# BT_3148 DUF6562 domain-containing protein in Bacteroides thetaiotaomicron

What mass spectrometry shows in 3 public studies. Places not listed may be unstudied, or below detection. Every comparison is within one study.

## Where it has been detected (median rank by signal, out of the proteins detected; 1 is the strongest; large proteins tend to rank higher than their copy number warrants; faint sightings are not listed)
- cultured cells [rank 1500 of 2200 (1 study)]

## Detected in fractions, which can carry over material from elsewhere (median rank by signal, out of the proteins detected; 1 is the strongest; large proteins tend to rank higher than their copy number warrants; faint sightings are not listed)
- cultured cells, outer membrane vesicles [rank 110 of 760 (1 study)]
- cultured cells, membranes [rank 630 of 3200 (1 study)]

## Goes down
- whole cells of Bacteroides thetaiotaomicron VPI-5482; BT1221 (G6PDH) deletion vs wild type: 2.2x (n=6)
- whole cells of Bacteroides thetaiotaomicron VPI-5482; rokA (glucokinase) deletion vs wild type: 1.7x (n=5)
- whole cells of Bacteroides thetaiotaomicron VPI-5482; rokA deletion in ppGpp0 background vs ppGpp0 alone: 1.5x (n=6)